## Oryza sativa Os04g0665700, Zinc finger CCCH domain-containing protein 31

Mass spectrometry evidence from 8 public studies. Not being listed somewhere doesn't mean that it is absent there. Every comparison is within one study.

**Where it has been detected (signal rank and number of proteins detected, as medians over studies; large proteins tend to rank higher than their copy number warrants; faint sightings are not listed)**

  leaf (Oryza sativa with Magnaporthe oryzae)	#630 of 2300 (1 study)
  seedling	#1200 of 4200 (1 study)
  cultured cells	#1100 of 1900 (1 study)
  leaf	#2600 of 6800 (6 studies, 820 to 5200)

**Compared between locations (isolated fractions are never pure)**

  Oryza sativa | seed vs leaf | 1.7× lower (n=3)